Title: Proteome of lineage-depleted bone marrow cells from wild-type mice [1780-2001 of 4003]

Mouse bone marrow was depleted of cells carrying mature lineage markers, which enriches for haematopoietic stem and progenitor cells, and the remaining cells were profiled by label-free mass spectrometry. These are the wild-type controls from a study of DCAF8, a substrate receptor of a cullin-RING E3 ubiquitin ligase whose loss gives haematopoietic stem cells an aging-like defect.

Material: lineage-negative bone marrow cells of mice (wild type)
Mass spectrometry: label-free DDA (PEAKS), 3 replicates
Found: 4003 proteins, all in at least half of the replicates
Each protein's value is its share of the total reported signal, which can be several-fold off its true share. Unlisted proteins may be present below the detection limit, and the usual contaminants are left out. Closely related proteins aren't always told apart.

Ahcyl1 (S-adenosylhomocysteine hydrolase-like protein 1) [Q80SW1]: 31 ppm; Psmb2 (Proteasome subunit beta type-2) [Q9R1P3]: 31 ppm; Acsl4 (Long-chain-fatty-acid--CoA ligase 4) [Q9QUJ7]: 31 ppm; Map1s (Microtubule-associated protein 1S) [Q8C052]: 31 ppm; Themis2 (Protein THEMIS2) [Q91YX0]: 31 ppm; Ndufs6 (NADH dehydrogenase [ubiquinone] iron-sulfur protein 6, mitochondrial) [P52503]: 31 ppm; Ncapg (Non-SMC condensin I complex subunit G) [E9PWG6]: 31 ppm; Zfp638 (Zinc finger protein 638) [A0A0N4SV80]: 31 ppm; Plekho2 (Pleckstrin homology domain-containing family O member 2) [Q8K124]: 31 ppm; Smarca2 (Probable global transcription activator SNF2L2) [H3BLH0]: 31 ppm.
Zranb2 (Zinc finger Ran-binding domain-containing protein 2) [D3Z4U0]: 31 ppm; Ddx47 (Probable ATP-dependent RNA helicase DDX47) [Q9CWX9]: 31 ppm; Asph (Aspartyl/asparaginyl beta-hydroxylase) [Q8CBM2]: 31 ppm; Tpm4 (Tropomyosin alpha-4 chain) [Q6IRU2]: 31 ppm; Dhx38 (DEAH (Asp-Glu-Ala-His) box polypeptide 38) [Q80X98]: 31 ppm; Kif11 (Kinesin-like protein KIF11) [Q6P9P6]: 31 ppm; P2rx4 (P2X purinoceptor) [D3Z5U5]: 30 ppm; Etv6 (Transcription factor ETV6) [P97360]: 30 ppm; Ptpn18 (Tyrosine-protein phosphatase non-receptor type 18) [Q61152]: 30 ppm; Tmem87a (Transmembrane protein 87A) [A2AQJ7]: 30 ppm.
Eif3l (Eukaryotic translation initiation factor 3 subunit L) [Q8QZY1]: 30 ppm; Hdgfl2 (Hepatoma-derived growth factor-related protein 2) [Q3UMU9]: 30 ppm; Mtnd1 (NADH-ubiquinone oxidoreductase chain 1) [P03888]: 30 ppm; Ly6g6f (Ly6g6f protein) [B2RXM6]: 30 ppm; Ppp5c (Serine/threonine-protein phosphatase 5) [Q60676]: 30 ppm; Serpina1a (Alpha-1-antitrypsin 1-1) [P07758]: 30 ppm; Rab5c (Ras-related protein Rab-5C) [P35278]: 30 ppm; Stat5a (Signal transducer and activator of transcription 5A) [P42230]: 30 ppm; Vps11 (Vacuolar protein sorting-associated protein 11 homolog) [Q91W86]: 30 ppm; Mapk14 (Mitogen-activated protein kinase 14) [P47811]: 30 ppm.
Kat7 (Histone acetyltransferase KAT7) [Q5SVQ0]: 30 ppm; Elac2 (Zinc phosphodiesterase ELAC protein 2) [Q80Y81]: 30 ppm; Rela (Transcription factor p65) [Q04207]: 30 ppm; Ebp (3-beta-hydroxysteroid-Delta(8),Delta(7)-isomerase) [P70245]: 30 ppm; Nup58 (Nucleoporin p58/p45) [Q8R332]: 30 ppm; Psmd8 (26S proteasome non-ATPase regulatory subunit 8) [Q9CPS5]: 30 ppm; Dis3l2 (DIS3-like exonuclease 2) [Q8CI75]: 30 ppm; Pcmt1 (Protein-L-isoaspartate(D-aspartate) O-methyltransferase) [P23506]: 30 ppm; Ckb (Creatine kinase B-type) [Q04447]: 30 ppm; Cpsf7 (Cleavage and polyadenylation specificity factor subunit 7) [Q8BTV2]: 30 ppm.
Naaa (N-acylethanolamine-hydrolyzing acid amidase) [Q9D7V9]: 30 ppm; Rnf2 (E3 ubiquitin-protein ligase RING2) [Q9CQJ4]: 30 ppm; Srsf4 (Serine/arginine-rich splicing factor 4) [Q8VE97]: 30 ppm; Stag1 (Cohesin subunit SA-1) [F8WHU7]: 30 ppm; Cwc22 (Pre-mRNA-splicing factor CWC22 homolog) [B1AYU7]: 29 ppm; Erh (Enhancer of rudimentary homolog) [G3UW85]: 29 ppm; Tm9sf4 (Transmembrane 9 superfamily member 4) [Q8BH24]: 29 ppm; Sugt1 (Protein SGT1 homolog) [Q9CX34]: 29 ppm; Gbf1 (Golgi-specific brefeldin A-resistance guanine nucleotide exchange factor 1) [Q6DFZ1]: 29 ppm; Exosc1 (Exosome complex component CSL4) [Q9DAA6]: 29 ppm.
Tbl1xr1 (F-box-like/WD repeat-containing protein TBL1XR1) [Q8BHJ5]: 29 ppm; Ufd1 (Ubiquitin recognition factor in ER-associated degradation protein 1) [P70362]: 29 ppm; Gcdh (Glutaryl-CoA dehydrogenase mitochondrial) [A0A0A0MQ68]: 29 ppm; Kif2a (Kinesin-like protein KIF2A) [P28740]: 29 ppm; Noc2l (Nucleolar complex protein 2 homolog) [J3QK52]: 29 ppm; Abcd1 (ATP-binding cassette sub-family D member 1) [P48410]: 29 ppm; Stat6 (Signal transducer and transcription activator 6) [P52633]: 29 ppm; Lbp (Lipopolysaccharide-binding protein) [Q61805]: 29 ppm; Acap1 (Arf-GAP with coiled-coil, ANK repeat and PH domain-containing protein 1) [Q8K2H4]: 29 ppm; Rbm15 (RNA-binding protein 15) [Q0VBL3]: 29 ppm.
Ppp1r9b (Neurabin-2) [Q6R891]: 29 ppm; Drg2 (Developmentally-regulated GTP-binding protein 2) [Q9QXB9]: 29 ppm; Pwp1 (Periodic tryptophan protein 1 homolog) [Q99LL5]: 29 ppm; Hells (Lymphocyte-specific helicase) [Q60848]: 29 ppm; Xpo5 (Exportin-5) [Q924C1]: 29 ppm; Rfc5 (Replication factor C subunit 5) [Q9D0F6]: 29 ppm; Rflnb (Refilin-B) [Q5SVD0]: 29 ppm; Psmd11 (26S proteasome non-ATPase regulatory subunit 11) [Q8BG32]: 29 ppm; Ppp4r2 (Serine/threonine-protein phosphatase 4 regulatory subunit 2) [Q0VGB7]: 29 ppm; Clptm1 (Putative lipid scramblase CLPTM1) [Q8VBZ3]: 29 ppm.
Cbr1 (Carbonyl reductase [NADPH] 1) [P48758]: 29 ppm; Fcn2 (Ficolin-2) [O70497]: 29 ppm; H2bc26 (Histone H2B type 3-B) [Q8CGP0]: 29 ppm; Dnaja3 (DnaJ homolog subfamily A member 3, mitochondrial) [Q99M87]: 29 ppm; Gnas (Guanine nucleotide-binding protein G(s) subunit alpha isoforms XLas) [Q6R0H7]: 29 ppm; Hebp1 (Heme-binding protein 1) [A0A140T8J4]: 29 ppm; Rock1 (Rho-associated protein kinase 1) [P70335]: 29 ppm; Sp1 (Trans-acting transcription factor 1) [G3X8Q0]: 28 ppm; Bms1 (BMS1 homolog ribosome assembly protein (Yeast)) [Q6PGF5]: 28 ppm; Vcpip1 (Deubiquitinating protein VCIP135) [A0A0R4J0M9]: 28 ppm.
Plk1 (Serine/threonine-protein kinase PLK1) [Q07832]: 28 ppm; Pcyox1l (Prenylcysteine oxidase 1-like) [Q8C7K6]: 28 ppm; Ywhaq (14-3-3 protein theta) [F6YY69]: 28 ppm; Aldh3a2 (Aldehyde dehydrogenase family 3 member A2) [P47740]: 28 ppm; Gp5 (Platelet glycoprotein V) [Q9QZU3]: 28 ppm; Gmds (GDP-mannose 4,6 dehydratase) [Q8K0C9]: 28 ppm; Adsl (Adenylosuccinate lyase) [P54822]: 28 ppm; Exosc3 (Exosome complex component RRP40) [Q7TQK4]: 28 ppm; Ctnnd1 (Catenin delta-1) [P30999]: 28 ppm; Ubxn7 (UBX domain-containing protein 7) [G5E8R8]: 28 ppm.
Ints9 (Integrator complex subunit 9) [Q8K114]: 28 ppm; Shc1 (SHC-transforming protein 1) [P98083]: 28 ppm; Drap1 (Dr1-associated corepressor) [F6T9K1]: 28 ppm; Eloc (Elongin-C) [A0A087WQE6]: 28 ppm; Spr (Sepiapterin reductase) [Q91XH5]: 28 ppm; Ppp2r2a (Serine/threonine-protein phosphatase 2A 55 kDa regulatory subunit B alpha isoform) [Q6P1F6]: 27 ppm; Cstf1 (Cleavage stimulation factor subunit 1) [Q99LC2]: 27 ppm; Exosc8 (Exosome complex component RRP43) [Q9D753]: 27 ppm; Trim25 (E3 ubiquitin/ISG15 ligase TRIM25) [Q61510]: 27 ppm; Actn3 (Alpha-actinin-3) [O88990]: 27 ppm.
Ppp1ca (Serine/threonine-protein phosphatase PP1-alpha catalytic subunit) [P62137]: 27 ppm; Wdr18 (WD repeat-containing protein 18) [Q4VBE8]: 27 ppm; Tsnax (Translin-associated protein X) [Q9QZE7]: 27 ppm; Scpep1 (Retinoid-inducible serine carboxypeptidase) [Q920A5]: 27 ppm; Hspa2 (Heat shock-related 70 kDa protein 2) [P17156]: 27 ppm; Nme1 (Nucleoside diphosphate kinase A) [P15532]: 27 ppm; S100a11 (Protein S100-A11) [P50543]: 27 ppm; Snrpb2 (U2 small nuclear ribonucleoprotein B'') [Q9CQI7]: 27 ppm; Zcchc8 (Zinc finger CCHC domain-containing protein 8) [Q9CYA6]: 27 ppm; Tubg1 (Tubulin gamma-1 chain) [P83887]: 27 ppm.
Ndufv3 (NADH dehydrogenase [ubiquinone] flavoprotein 3 mitochondrial) [Q3U422]: 27 ppm; Snx3 (Sorting nexin 3 isoform CRA_b) [Q78ZM0]: 27 ppm; Uap1l1 (UDP-N-acetylhexosamine pyrophosphorylase-like protein 1) [Q3TW96]: 27 ppm; Ccdc124 (Coiled-coil domain-containing protein 124) [Q9D8X2]: 27 ppm; Suclg2 (Succinate--CoA ligase [GDP-forming] subunit beta, mitochondrial) [Q9Z2I8]: 27 ppm; Cpt2 (Carnitine O-palmitoyltransferase 2, mitochondrial) [P52825]: 27 ppm; Cpsf2 (Cleavage and polyadenylation specificity factor subunit 2) [O35218]: 27 ppm; Pafah1b3 (Platelet-activating factor acetylhydrolase IB subunit alpha1) [Q61205]: 27 ppm; Tmod3 (Tropomodulin-3) [Q9JHJ0]: 27 ppm; Frrs1 (Ferric-chelate reductase 1) [A0A0G2JFP4]: 27 ppm.
Serpina1d (Alpha-1-antitrypsin 1-4) [Q00897]: 27 ppm; Psme3 (Proteasome activator complex subunit 3) [P61290]: 27 ppm; Cul4b (Cullin-4B) [E9PXY1]: 27 ppm; Pmm2 (Phosphomannomutase 2) [Q9Z2M7]: 27 ppm; Ppil1 (Peptidyl-prolyl cis-trans isomerase-like 1) [Q9D0W5]: 27 ppm; Sh3gl1 (Endophilin-A2) [Q62419]: 27 ppm; Smndc1 (Survival of motor neuron-related-splicing factor 30) [Q8BGT7]: 27 ppm; Arfgap1 (ADP-ribosylation factor GTPase-activating protein 1) [Q9EPJ9]: 26 ppm; Picalm (Phosphatidylinositol-binding clathrin assembly protein) [Q7M6Y3]: 26 ppm; Alad (Delta-aminolevulinic acid dehydratase) [P10518]: 26 ppm.
Fkbp8 (Peptidyl-prolyl cis-trans isomerase FKBP8) [O35465]: 26 ppm; Nrf1 (Nrf1 protein) [Q99K73]: 26 ppm; Ifitm3 (Interferon-induced transmembrane protein 3) [Q9CQW9]: 26 ppm; Rbbp6 (E3 ubiquitin-protein ligase RBBP6) [P97868]: 26 ppm; Pigs (GPI-anchor transamidase component PIGS) [Q6PD26]: 26 ppm; Myef2 (Myelin expression factor 2) [Q8C854]: 26 ppm; Twf1 (Twinfilin-1) [Q91YR1]: 26 ppm; Pgm3 (Phosphoacetylglucosamine mutase) [Q9CYR6]: 26 ppm; Hsdl1 (Inactive hydroxysteroid dehydrogenase-like protein 1) [Q8BTX9]: 26 ppm; Serpina3k (Serine (or cysteine) peptidase inhibitor, clade A, member 3K) [A0A0R4J0I1]: 26 ppm.
Ppih (Peptidyl-prolyl cis-trans isomerase) [A2BGI9]: 26 ppm; Sdhc (Succinate dehydrogenase cytochrome b560 subunit, mitochondrial) [Q9CZB0]: 26 ppm; Pum3 (Pumilio homolog 3) [Q8BKS9]: 26 ppm; Apobec3 (Apolipoprotein B mRNA editing enzyme catalytic polypeptide 3) [Q3U5C5]: 26 ppm; Gtf2b (Transcription initiation factor IIB) [P62915]: 26 ppm; Ppm1b (Ppm1b protein) [Q99NF7]: 26 ppm; Sec11a (Signal peptidase complex catalytic subunit SEC11) [D3YWT0]: 26 ppm; Ciapin1 (Anamorsin) [F8WIK0]: 26 ppm; Pkn1 (Serine/threonine-protein kinase N1) [P70268]: 26 ppm; Aspscr1 (Tether containing UBX domain for GLUT4) [Q8VBT9]: 26 ppm.
Limd2 (LIM domain-containing protein 2) [Q8BGB5]: 26 ppm; Cops2 (COP9 signalosome complex subunit 2) [P61202]: 26 ppm; Ptrh2 (Peptidyl-tRNA hydrolase 2, mitochondrial) [Q8R2Y8]: 26 ppm; Gm20425 (Predicted gene 20425) [E9Q035]: 26 ppm; Nhp2 (H/ACA ribonucleoprotein complex subunit 2) [Q9CRB2]: 26 ppm; Fubp3 (Far upstream element (FUSE)-binding protein 3) [A2AJ72]: 26 ppm; Rbm27 (RNA-binding protein 27) [Q5SFM8]: 26 ppm; Gclm (Glutamate--cysteine ligase regulatory subunit) [O09172]: 26 ppm; Lig3 (DNA ligase) [Q3UC82]: 26 ppm; Cald1 (Caldesmon 1) [E9QA16]: 26 ppm.
Eef2k (Eukaryotic elongation factor 2 kinase) [O08796]: 26 ppm; Trrap (Transformation/transcription domain-associated protein) [E9PZA7]: 25 ppm; Nagk (N-acetyl-D-glucosamine kinase) [Q9QZ08]: 25 ppm; Tmem30a (Cell cycle control protein 50A) [Q8VEK0]: 25 ppm; Pgrmc2 (Membrane-associated progesterone receptor component 2) [Q80UU9]: 25 ppm; Acp2 (Lysosomal acid phosphatase) [P24638]: 25 ppm; Ctbp1 (C-terminal-binding protein 1) [A0A0J9YU62]: 25 ppm; Atp5pd (ATP synthase peripheral stalk subunit d, mitochondrial) [Q9DCX2]: 25 ppm; Unc13d (Protein unc-13 homolog D) [B2RUP2]: 25 ppm; Mavs (Mitochondrial antiviral-signaling protein) [Q8VCF0]: 25 ppm.
Parn (Poly(A)-specific ribonuclease PARN) [Q8VDG3]: 25 ppm; Dido1 (Death-inducer obliterator 1) [Q8C9B9]: 25 ppm; Slc28a2 (Sodium/nucleoside cotransporter 2) [O88627]: 25 ppm; Wdr26 (WD repeat-containing protein 26) [E0CYH4]: 25 ppm; Myo9b (Unconventional myosin-IXb) [E9PZW8]: 25 ppm; Ywhah (14-3-3 protein eta) [P68510]: 25 ppm; Cd82 (CD82 antigen) [P40237]: 25 ppm; Emg1 (Ribosomal RNA small subunit methyltransferase NEP1) [O35130]: 25 ppm; Calu (Calumenin) [Q6XLQ8]: 25 ppm; Pitpnb (Phosphatidylinositol transfer protein beta isoform) [Q8JZZ5]: 25 ppm.
Tial1 (Nucleolysin TIAR) [Q921W2]: 25 ppm; Bphl (Serine hydrolase BPHL) [Q8R164]: 25 ppm; Rif1 (Telomere-associated protein RIF1) [Q6PR54]: 25 ppm; Elp3 (Elongator complex protein 3) [Q9CZX0]: 25 ppm; Carhsp1 (Calcium-regulated heat stable protein 1) [Q9CR86]: 25 ppm; Mepce (7SK snRNA methylphosphate capping enzyme) [Q8K3A9]: 25 ppm; Myl1 (Myosin light chain 1/3, skeletal muscle isoform) [P05977]: 25 ppm; Thop1 (Thimet oligopeptidase) [A0A0R4IZY0]: 25 ppm; Pelp1 (Proline-, glutamic acid- and leucine-rich protein 1) [Q9DBD5]: 24 ppm; Pgrmc1 (Membrane-associated progesterone receptor component 1) [O55022]: 24 ppm.
Nup37 (Nucleoporin Nup37) [Q9CWU9]: 24 ppm; Anapc1 (Anaphase-promoting complex subunit 1) [P53995]: 24 ppm; Utp20 (Small subunit processome component 20 homolog) [Q5XG71]: 24 ppm; Rap1a (Ras-related protein Rap-1A) [P62835]: 24 ppm; Golim4 (Golgi integral membrane protein 4) [Q8BXA1]: 24 ppm; Gatd1 (Glutamine amidotransferase-like class 1 domain-containing protein 1) [Q8BFQ8]: 24 ppm; Dnajc10 (DnaJ homolog subfamily C member 10) [Q9DC23]: 24 ppm; Parvg (Gamma-parvin) [Q9ERD8]: 24 ppm; Snrpc (U1 small nuclear ribonucleoprotein C) [Q62241]: 24 ppm; Nemf (Ribosome quality control complex subunit NEMF) [Q8CCP0]: 24 ppm.
Uba7 (Ubiquitin-like modifier-activating enzyme 7) [Q9DBK7]: 24 ppm; Tuba1c (Tubulin alpha-1C chain) [P68373]: 24 ppm; Arid3a (AT-rich interactive domain-containing protein 3A) [Q62431]: 24 ppm; Atp8a1 (Phospholipid-transporting ATPase IA) [P70704]: 24 ppm; Paf1 (RNA polymerase II-associated factor 1 homolog) [Q8K2T8]: 24 ppm; Tbxas1 (Thromboxane-A synthase) [P36423]: 24 ppm; Nptn (Neuroplastin) [P97300]: 24 ppm; Alox5ap (Arachidonate 5-lipoxygenase-activating protein) [P30355]: 24 ppm; Atad2 (ATPase family AAA domain-containing protein 2) [G3X963]: 24 ppm; Epha2 (Ephrin type-A receptor 2) [Q03145]: 24 ppm.
Prkcb (Protein kinase C beta type) [P68404]: 24 ppm; Rfc2 (Replication factor C subunit 2) [Q9WUK4]: 24 ppm; Nfya (Nuclear transcription factor Y subunit alpha) [F6TWX0]: 24 ppm; Smap2 (Stromal membrane-associated protein 2) [Q7TN29]: 24 ppm; Tyms (Thymidylate synthase) [P07607]: 24 ppm; Myh13 (Myosin heavy polypeptide 13 skeletal muscle) [B1AR69]: 24 ppm; Qki (KH domain-containing RNA-binding protein QKI) [Q9QYS9]: 24 ppm; Myh11 (Myosin-11) [E9QPE7]: 24 ppm; Hagh (Hydroxyacylglutathione hydrolase mitochondrial) [E9PYA3]: 24 ppm; Ccdc88b (Coiled-coil domain-containing protein 88B) [Q4QRL3]: 24 ppm.
Myl12a (Myosin, light chain 12A, regulatory, non-sarcomeric) [Q6ZWQ9]: 24 ppm; Ppil4 (Peptidyl-prolyl cis-trans isomerase-like 4) [Q9CXG3]: 24 ppm.